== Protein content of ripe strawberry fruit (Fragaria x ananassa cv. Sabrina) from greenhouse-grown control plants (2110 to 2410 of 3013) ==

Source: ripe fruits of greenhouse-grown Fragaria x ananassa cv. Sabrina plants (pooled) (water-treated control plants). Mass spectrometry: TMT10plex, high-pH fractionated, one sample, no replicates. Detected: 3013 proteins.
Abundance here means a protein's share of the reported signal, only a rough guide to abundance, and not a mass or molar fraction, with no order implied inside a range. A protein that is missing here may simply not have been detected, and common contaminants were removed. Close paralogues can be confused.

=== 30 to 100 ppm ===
ABC transporter F family member 1 (1009116016) from Ziziphus jujuba; small nuclear ribonucleoprotein E-like (1009124274) from Ziziphus jujuba; DEAD-box ATP-dependent RNA helicase 56 isoform X1 (1009137124) from Ziziphus jujuba; uncharacterized protein LOC107429684 (1009155792) from Ziziphus jujuba; ubiquitin-conjugating enzyme E2 27-like (1009171826) from Ziziphus jujuba; 60S ribosomal protein L22-2 (1012027095) from Arachis duranensis; ribulose-1,5-bisphosphate carboxylase/oxygenase large subunit, partial (chloroplast) (1095593357) from Colchicum szovitsii; LOW QUALITY PROTEIN: glutamate dehydrogenase 2, partial (1104509849) from Vitis vinifera; 3-oxoacyl-[acyl-carrier-protein] synthase III, chloroplastic-like (1111014451) from Nicotiana attenuata; biotin carboxylase 1, chloroplastic (1111020521) from Nicotiana attenuata; probable sarcosine oxidase (1111035940) from Nicotiana attenuata; RNA-binding protein 24-B (1111100446) from Nicotiana attenuata; 60S ribosomal protein L23 (1111114296) from Nicotiana attenuata.
aldehyde dehydrogenase family 2 member B7, mitochondrial-like (1117447571) from Lupinus angustifolius; probable methyltransferase PMT21 (1117534963) from Lupinus angustifolius; NUDIX domain-containing protein/Peptidase_M49 domain-containing protein (1130820958) from Cephalotus follicularis; GDPD domain-containing protein (1130855788) from Cephalotus follicularis; ubiquitin domain-containing protein/UBA domain-containing protein (1130860262) from Cephalotus follicularis; 6PGD domain-containing protein/NAD_binding_2 domain-containing protein (1130860327) from Cephalotus follicularis; Methionine synthase, vitamin-B12 independent (1137195650) from Corchorus capsularis; 1137200058 from Corchorus capsularis; Ribosomal protein L26/L24P, eukaryotic/archaeal (1137209090) from Corchorus capsularis; Carbon-nitrogen hydrolase (1137242226) from Corchorus capsularis; hypothetical protein PRUPE_6G062600 (1139765250) from Prunus persica; hypothetical protein PRUPE_5G179800 (1139773997) from Prunus persica; hypothetical protein PRUPE_5G219100 (1139774644) from Prunus persica.
hypothetical protein PRUPE_4G183200 (1139778593) from Prunus persica; hypothetical protein PRUPE_3G084800 (1139782382) from Prunus persica; hypothetical protein PRUPE_3G301400 (1139786028) from Prunus persica; hypothetical protein PRUPE_2G281900 (1139791690) from Prunus persica; uncharacterized protein A4U43_C10F9270 (1141975262) from Asparagus officinalis; ATPase alpha subunit, partial (mitochondrion) (114216040) from Nitella mucronata; starch phoshorylase2 (1142678344) from Zea mays; probable protein phosphatase 2C 41 (1147555787) from Ananas comosus; AP-1 complex subunit sigma-2 (1147620214) from Ananas comosus; pyruvate decarboxylase 2 (1149348117) from Rosa rugosa; 40S ribosomal protein S8 (1150113645) from Cajanus cajan; GDP-mannose 3,5-epimerase 2-like (1150132193) from Cajanus cajan; prohibitin-1, mitochondrial (1150143134) from Cajanus cajan.
eukaryotic translation initiation factor 5A-2 (1150169997) from Cajanus cajan; perakine reductase (1162515101) from Prunus persica; pre-mRNA-processing factor 19 (1162517982) from Prunus persica; protein arginine N-methyltransferase 1.5 (1162518161) from Prunus persica; N-alpha-acetyltransferase 16, NatA auxiliary subunit (1162547546) from Prunus persica; 2,3-bisphosphoglycerate-independent phosphoglycerate mutase (1162562872) from Prunus persica; uncharacterized protein At3g03773 (1162573107) from Prunus persica; Caffeic acid 3-O-methyltransferase (116908); serine/threonine-protein phosphatase PP1 isoform X3 (1173848585) from Jatropha curcas; 3-isopropylmalate dehydrogenase 2, chloroplastic-like (1175865198) from Phalaenopsis equestris; vacuolar protein sorting-associated protein 32 homolog 2-like (1175870148) from Phalaenopsis equestris; adenosylhomocysteinase-like (1179539938) from Dendrobium catenatum; uncharacterized protein At2g24330-like (1179552949) from Dendrobium catenatum.
uncharacterized protein LOC9328147 (1190946047) from Arabidopsis lyrata; NAD-dependent glyceraldehyde-3-phosphate dehydrogenase, partial (1191449515) from Nephrolepis biserrata; putative actin family (1191646631) from Helianthus annuus; putative 12-oxophytodienoate reductase 2 (1191658692) from Helianthus annuus; protein of unknown function DUF89 (1201322026) from Macleaya cordata; probable gamma-aminobutyrate transaminase 3, mitochondrial isoform X1 (1204887494) from Herrania umbratica; protein MEMO1 isoform X1 (1204890647) from Herrania umbratica; uncharacterized protein LOC110413276 (1204895640) from Herrania umbratica; uridine kinase-like protein 3 (1204909760) from Herrania umbratica; hypothetical protein CDL15_Pgr000752 (1208506337) from Punica granatum; hypothetical protein CDL15_Pgr007544 (1208527636) from Punica granatum; endoglucanase 6 (1216241169) from Manihot esculenta; conserved oligomeric Golgi complex subunit 7 (1216263483) from Manihot esculenta.
betaine aldehyde dehydrogenase 1, chloroplastic (1216265076) from Manihot esculenta; leucine--tRNA ligase, cytoplasmic-like (1216268555) from Manihot esculenta; ubiquitin carboxyl-terminal hydrolase 12-like isoform X1 (1216281459) from Manihot esculenta; heat shock 70 kDa protein 15-like (1216285876) from Manihot esculenta; cysteine proteinase inhibitor 12-like isoform X1 (1216930180) from Hevea brasiliensis; gamma carbonic anhydrase-like 2, mitochondrial (1219064988) from Chenopodium quinoa; DEAD-box ATP-dependent RNA helicase 5-like (1219078846) from Chenopodium quinoa; polyadenylate-binding protein 2-like (1219118589) from Chenopodium quinoa; CCR4-NOT transcription complex subunit 9-like (1220050833) from Prunus avium; ruvB-like 2 (1220053957) from Prunus avium; COBW domain-containing protein 1-like (1220054534) from Prunus avium; T-complex protein 1 subunit alpha (1220054982) from Prunus avium; probable phospholipid hydroperoxide glutathione peroxidase (1220058619) from Prunus avium.
uncharacterized protein LOC110761254 isoform X1 (1220066030) from Prunus avium; regulatory protein NPR5-like (1220086555) from Prunus avium; methylcrotonoyl-CoA carboxylase beta chain, mitochondrial (1220089792) from Prunus avium; plasma membrane intrinsic protein subtype 2 aquaporin (1226063371) from Fragaria x; obg-like ATPase 1 (1226802801) from Spinacia oleracea; LL-diaminopimelate aminotransferase, chloroplastic (1227935895) from Carica papaya; importin subunit beta-1-like (1228801533) from Helianthus annuus; ABC transporter I family member 6, chloroplastic (1229809682) from Momordica charantia; flavanone 3-hydroxylase, partial (1230880893) from Vitis vinifera; glyceraldehyde-3-phosphate dehydrogenase, partial (1237078656) from Heliconia peteriana; adenylate kinase (1241355781) from Buglossoides arvensis; beta-amyrin 28-oxidase-like (1269885517) from Durio zibethinus; eukaryotic translation initiation factor 3 subunit K-like (1269891220) from Durio zibethinus.
ras-related protein RABA5c-like (1269969350) from Durio zibethinus; L-ornithine N5-acetyltransferase NATA1 (1270995432) from Capsicum baccatum; Coatomer subunit beta-1 (1271106870) from Capsicum annuum; Acyl-CoA-binding protein (1271215696) from Capsicum chinense; hypothetical protein AQUCO_01100216v1 (1273169506) from Aquilegia coerulea; hypothetical protein AQUCO_00900190v1 (1273171718) from Aquilegia coerulea; GTPase Rab1/YPT1, small G protein superfamily (1276250716) from Handroanthus impetiginosus; Phosphoenolpyruvate carboxykinase (ATP) (1276257948) from Handroanthus impetiginosus; hypothetical protein CDL12_07551 (1276263176) from Handroanthus impetiginosus; Molecular chaperones GRP78/BiP/KAR2, HSP70 superfamily (1276265113) from Handroanthus impetiginosus; 8-hydroxygeraniol dehydrogenase-like (1278996412) from Olea europaea; aconitate hydratase-like (1279005555) from Olea europaea; NEDD8-conjugating enzyme Ubc12-like (1279045117) from Olea europaea.
nascent polypeptide-associated complex subunit alpha-like protein 2 isoform X1 (1279080846) from Olea europaea; protein transport protein Sec24-like At4g32640 (1279811540) from Cucurbita moschata; enolase-like (1279818859) from Cucurbita moschata; protein HLB1-like (1279826721) from Cucurbita moschata; aldehyde dehydrogenase family 2 member B4, mitochondrial-like (1280981487) from Cucurbita maxima; Chaperonin CPN60-2, mitochondrial (1293594496) from Apostasia shenzhenica; Ubiquitin-activating enzyme E1 2 (1315696827) from Dendrobium catenatum; Alcohol dehydrogenase 3 (1315700038) from Dendrobium catenatum; hypothetical protein CUMW_132640 (1315956736) from Citrus unshiu; hypothetical protein CUMW_048160 (1315967613) from Citrus unshiu; homogentisate 1,2 dioxygenase (1316012754) from Gerbera jamesonii; hypothetical protein LSAT_4X101 (1322360961) from Lactuca sativa; hypothetical protein LSAT_8X164740 (1322362539) from Lactuca sativa.
hypothetical protein LSAT_3X44180 (1322410002) from Lactuca sativa; serine/arginine-rich splicing factor RS31-like isoform X1 (1333106813) from Cucurbita pepo; hypothetical protein PHYPA_014476 (1333471956) from Physcomitrella patens; heat shock cognate 70 kDa protein 2-like (1335245717) from Trifolium pratense; Protein TIC (1338418303) from Parasponia andersonii; Phospholipase D (1338427923) from Parasponia andersonii; Mitochondrial carrier protein (1338448727) from Parasponia andersonii; Peptidase M1, alanine aminopeptidase/leukotriene A4 hydrolase (1338449177) from Parasponia andersonii; Peptidase M (1338449654) from Trema orientale; Cysteine synthase (1338457691) from Parasponia andersonii; Succinylglutamate-semialdehyde dehydrogenase (1338472580) from Trema orientale; Glycoside hydrolase (1338474212) from Trema orientale; Proline-tRNA ligase, class IIa, archaeal-type (1338479819) from Trema orientale.
26S proteasome regulatory subunit 6A homolog (1340453153) from Lactuca sativa; vacuolar-sorting receptor 1-like (1340456854) from Lactuca sativa; electron transfer flavoprotein subunit beta, mitochondrial-like (1344003051) from Quercus suber; brefeldin A-inhibited guanine nucleotide-exchange protein 2-like (1344027951) from Quercus suber; T-complex protein 1 subunit beta (1344038444) from Quercus suber; ras-related protein Rab-11A-like (1344039264) from Quercus suber; translin (1344041807) from Quercus suber; TPR repeat-containing thioredoxin TDX (1344060315) from Quercus suber; exocyst complex component SEC5A-like (1344071580) from Quercus suber; glyceraldehyde-3-phosphate dehydrogenase, cytosolic-like (1344075718) from Quercus suber; hypothetical protein GOBAR_DD36208 (1344090630) from Gossypium barbadense; hypothetical protein GOBAR_DD13353 (1344116601) from Gossypium barbadense; hypothetical protein GOBAR_AA37305 (1347679170) from Gossypium barbadense.
hypothetical protein GOBAR_AA32274 (1347686261) from Gossypium barbadense; phosphoenolpyruvate carboxylase 2 (1352875618) from Prunus yedoensis; histone H2A (1353881610) from Prunus yedoensis; protein MAIN-LIKE 2 (1353900260) from Prunus yedoensis; putative ribosomal protein S7e (1358142082) from Rosa chinensis; putative initiation factor eIF-4 gamma, MA3 (1358142635) from Rosa chinensis; putative small heat shock protein HSP20 (1358143692) from Rosa chinensis; putative S-phase kinase-associated protein (1358145639) from Rosa chinensis; putative oxidoreductase (1358145645) from Rosa chinensis; putative GRAM domain-containing protein (1358146818) from Rosa chinensis; hypothetical protein RchiOBHm_Chr6g0244521 (1358147436) from Rosa chinensis; putative transcription factor C2H2 family (1358150420) from Rosa chinensis; putative dolichyl-diphosphooligosaccharide--protein glycotransferase (1358151342) from Rosa chinensis.
putative nucleotide-binding alpha-beta plait domain-containing protein (1358151922) from Rosa chinensis; putative methyltransferase (1358152805) from Rosa chinensis; putative nucleoporin Nup85 (1358153049) from Rosa chinensis; putative guanylate-binding protein (1358154544) from Rosa chinensis; putative defective-in-cullin neddylation protein (1358155905) from Rosa chinensis; putative leucine-rich repeat domain, L domain-containing protein (1358156862) from Rosa chinensis; putative dystrophin (1358157553) from Rosa chinensis; putative iron-chelate-transporting ATPase (1358158740) from Rosa chinensis; hypothetical protein RchiOBHm_Chr5g0079011 (1358160871) from Rosa chinensis; putative ATP-dependent NAD(P)H-hydrate dehydratase (1358164312) from Rosa chinensis; putative peptidylprolyl isomerase (1358164936) from Rosa chinensis; putative small GTPase superfamily, ARF/SAR type, P-loop containing nucleoside triphosphate hydrolase (1358167891) from Rosa chinensis; putative Heat shock protein DnaJ, cysteine-rich (1358168558) from Rosa chinensis.
putative SOUL heme-binding protein (1358168563) from Rosa chinensis; putative insulysin (1358170229) from Rosa chinensis; putative nucleoporin interacting component Nup93/Nic96 (1358170337) from Rosa chinensis; putative nitrogen regulatory protein PII (1358170645) from Rosa chinensis; putative RNA helicase (1358170678) from Rosa chinensis; putative amine oxidase, FAD/NAD(P)-binding domain-containing protein (1358173139) from Rosa chinensis; putative mitochondrial brown fat uncoupling protein (1358174048) from Rosa chinensis; putative oxidoreductase (1358175234) from Rosa chinensis; putative Heat shock protein 70 family (1358176382) from Rosa chinensis; putative protein kinase CAMK-CDPK family (1358177175) from Rosa chinensis; putative transcription factor C2H2 family (1358178535) from Rosa chinensis; putative quinol--cytochrome-c reductase (1358179879) from Rosa chinensis; hypothetical protein RchiOBHm_Chr1g0317941 (1358180349) from Rosa chinensis.
hypothetical protein RchiOBHm_Chr1g0360031 (1358184031) from Rosa chinensis; putative transferase (1358184067) from Rosa chinensis; putative chaperone DnaJ (1358184433) from Rosa chinensis; putative transcription factor interactor and regulator LisH family (1358184465) from Rosa chinensis; putative pectinesterase (1358185377) from Rosa chinensis; putative ATPase, AAA-type, core, P-loop containing nucleoside triphosphate hydrolase (1358186232) from Rosa chinensis; altered inheritance rate of mitochondria protein 25 (1365934911) from Rosa chinensis; dynamin-related protein 4C-like (1365938169) from Rosa chinensis; eukaryotic translation initiation factor 4G (1365939748) from Rosa chinensis; ferredoxin--NADP reductase, leaf isozyme, chloroplastic (1365954850) from Rosa chinensis; calmodulin-binding transcription activator 3-like isoform X1 (1365961476) from Rosa chinensis; fatty acid hydroperoxide lyase, chloroplastic (1365961563) from Rosa chinensis; heterogeneous nuclear ribonucleoprotein 1-like (1365964089) from Rosa chinensis.
probable mannitol dehydrogenase (1365964617) from Rosa chinensis; MICOS complex subunit MIC60 (1365966308) from Rosa chinensis; mitochondrial-processing peptidase subunit alpha-like (1365968628) from Rosa chinensis; serine/threonine-protein phosphatase PP1 isoform X1 (1365977724) from Rosa chinensis; splicing factor U2af small subunit B-like (1365979064) from Rosa chinensis; uridine nucleosidase 1 (1365979593) from Rosa chinensis; carrot ABA-induced in somatic embryos 3 (1365979812) from Rosa chinensis; probable UDP-arabinopyranose mutase 5 isoform X2 (1365980037) from Rosa chinensis; protein ILITYHIA (1365980955) from Rosa chinensis; cleavage and polyadenylation specificity factor subunit CG7185-like (1365988588) from Rosa chinensis; pre-mRNA-processing factor 19-like (1365989883) from Rosa chinensis; crocetin glucosyltransferase, chloroplastic-like (1365990160) from Rosa chinensis; uncharacterized protein LOC112197389 isoform X1 (1365990541) from Rosa chinensis.
protein HGH1 homolog isoform X1 (1365990588) from Rosa chinensis; ubiquitin carboxyl-terminal hydrolase 2 (1365990978) from Rosa chinensis; probable prefoldin subunit 2 (1365991645) from Rosa chinensis; SNF1-related protein kinase regulatory subunit gamma-1-like (1365992368) from Rosa chinensis; major allergen Pru ar 1-like (1365992449) from Rosa chinensis; lipoamide acyltransferase component of branched-chain alpha-keto acid dehydrogenase complex, mitochondrial isoform X1 (1365993683) from Rosa chinensis; nuclear-pore anchor isoform X1 (1366003305) from Rosa chinensis; protein argonaute 5-like (1366010623) from Rosa chinensis; allantoate deiminase 2-like isoform X1 (1366012301) from Rosa chinensis; farnesyl pyrophosphate synthase 1-like (1366014562) from Rosa chinensis; isoflavone reductase-like protein (1366018171) from Rosa chinensis; far upstream element-binding protein 1 (1366019702) from Rosa chinensis; transcription factor RF2a-like (1366020001) from Rosa chinensis.
polyadenylate-binding protein RBP47 isoform X1 (1366020323) from Rosa chinensis; squalene synthase-like isoform X1 (1366021020) from Rosa chinensis; SCY1-like protein 2 (1366021236) from Rosa chinensis; glutathione S-transferase F13-like (1366025069) from Rosa chinensis; methylcrotonoyl-CoA carboxylase subunit alpha, mitochondrial isoform X1 (1366026727) from Rosa chinensis; probable N-acetyl-gamma-glutamyl-phosphate reductase, chloroplastic (1366026902) from Rosa chinensis; probable L-ascorbate peroxidase 6, chloroplastic/mitochondrial isoform X1 (1366027412) from Rosa chinensis; glucose-1-phosphate adenylyltransferase large subunit 1-like (1366027611) from Rosa chinensis; 40S ribosomal protein S24-1-like (1366028136) from Rosa chinensis; AIG2-like protein D (1366029033) from Rosa chinensis; probable steroid-binding protein 3 (1366029278) from Rosa chinensis; pleiotropic drug resistance protein 1-like (1366029582) from Rosa chinensis; desumoylating isopeptidase 1 (1366029918) from Rosa chinensis.
alcohol dehydrogenase (1366031437) from Rosa chinensis; annexin D5-like isoform X1 (1366034294) from Rosa chinensis; uncharacterized protein LOC112176180 (1366036491) from Rosa chinensis; protein KINESIN LIGHT CHAIN-RELATED 1 (1366036827) from Rosa chinensis; patellin-3 (1366037932) from Rosa chinensis; actin-interacting protein 1-2 isoform X1 (1366038848) from Rosa chinensis; mitochondrial phosphate carrier protein 2, mitochondrial (1366048515) from Rosa chinensis; Nudix hydrolase (1371492972) from Actinidia chinensis; Methyltransferase PMT9 (1371532644) from Actinidia chinensis; Mitochondrial saccharopine dehydrogenase-like (1371534437) from Actinidia chinensis; 60S ribosomal protein L5-1-like (1373885263) from Physcomitrella patens; tubulin beta-5 chain (1375868443) from Populus trichocarpa; putative ADP-ribosylation factor, partial (1376498391) from Emilia fosbergii.
transcription factor RF2b isoform X2 (1376979481) from Selaginella moellendorffii; hypothetical protein GQ55_1G437300 (1382801007) from Panicum hallii; putative fructokinase-7 (1387775574) from Artemisia annua; Concanavalin A-like lectin/glucanase, subgroup (1387790522) from Artemisia annua; hydroxyacylglutathione hydrolase cytoplasmic isoform X1 (1389742368) from Cynara cardunculus; isocitrate dehydrogenase (1389745758) from Cynara cardunculus; chaperone protein dnaJ 10-like isoform X1 (1389777774) from Cynara cardunculus; hypothetical protein DM860_005620 (1408188144) from Cuscuta australis; hypothetical protein DM860_005630 (1408188154) from Cuscuta australis; hypothetical protein DM860_007648 (1408192896) from Cuscuta australis; hypothetical protein CBR_g19624 (1426021878) from Chara braunii; hypothetical protein CBR_g23814 (1426035465) from Chara braunii; 2-methylene-furan-3-one reductase-like (1431615533) from Arachis hypogaea.
heat shock 70 kDa protein-like (1431677348) from Arachis hypogaea; putative GDP-L-fucose synthase 2, partial (1445416321) from Mucuna pruriens; Adenosylhomocysteinase, partial (1445421999) from Mucuna pruriens; 26S proteasome non-ATPase regulatory subunit 11-like protein, partial (1445429703) from Mucuna pruriens; putative transcription factor WD40-like family (1471995519) from Medicago truncatula; hypothetical protein BRARA_C01479 (1476398648) from Brassica rapa; polyubiquitin 11-like (1484687567) from Papaver somniferum; histone H2A-like, partial (1484717543) from Papaver somniferum; uncharacterized protein C2845_PM10G03460 (1492186200) from Panicum miliaceum; unnamed protein product (1516513807) from Brassica rapa; hypothetical protein DY000_00003162 (1523398669) from Brassica cretica; probable aldehyde dehydrogenase isoform X1 (1527547624) from Coffea arabica; pleiotropic drug resistance protein 2-like (1527601330) from Coffea arabica.
cullin-4-like (1527624659) from Coffea arabica; hypothetical protein SORBI_3010G224900 (241917061) from Sorghum bicolor; leucine--tRNA ligase, cytoplasmic isoform X1 (255570956) from Ricinus communis; fructose-bisphosphate aldolase 1, cytoplasmic (255575381) from Ricinus communis; cytochrome c-1 (297845312) from Arabidopsis lyrata; plastid transcriptionally active 17 (332198289) from Arabidopsis thaliana; uncharacterized protein LOC100820540 (356575387) from Glycine max; calreticulin isoform X1 (357441869) from Medicago truncatula; pleiotropic drug resistance protein 2 (460411251) from Solanum lycopersicum; dynamin-related protein 1A (565442034) from Capsella rubella; betaine aldehyde dehydrogenase 1, chloroplastic (567121327) from Eutrema salsugineum; pyrophosphate-energized vacuolar membrane proton pump (567869639) from Citrus clementina; NADH-cytochrome b5 reductase-like protein (595804921) from Prunus persica.
importin subunit beta-1-like (672112493) from Phoenix dactylifera; leucine aminopeptidase 2, chloroplastic-like (672141069) from Phoenix dactylifera; phosphoglycerate kinase 3, cytosolic (672157069) from Phoenix dactylifera; mitochondrial-processing peptidase subunit alpha (703063216) from Morus notabilis; protein disulfide-isomerase (703094962) from Morus notabilis; eukaryotic translation initiation factor 3 subunit D-like (727515783) from Camelina sativa; DEAD-box ATP-dependent RNA helicase 20 (731425026) from Vitis vinifera; phosphoglucomutase, cytoplasmic 2 (743800771) from Elaeis guineensis; 2,3-bisphosphoglycerate-independent phosphoglycerate mutase (802777768) from Jatropha curcas; glucose-6-phosphate isomerase 1 (927442675) from Solanum lycopersicum; hypothetical protein GLYMA_12G207500 (947078157) from Glycine max; gamma carbonic anhydrase 1, mitochondrial (950975682) from Vigna radiata; phosphatidylinositol 3,4,5-trisphosphate 3-phosphatase and protein-tyrosine-phosphatase PTEN2A (951026187) from Vigna radiata.
ADP-ribosylation factor (971519953) from Klebsormidium nitens; anthocyanidin synthase 1 (973456341) from Paeonia lutea.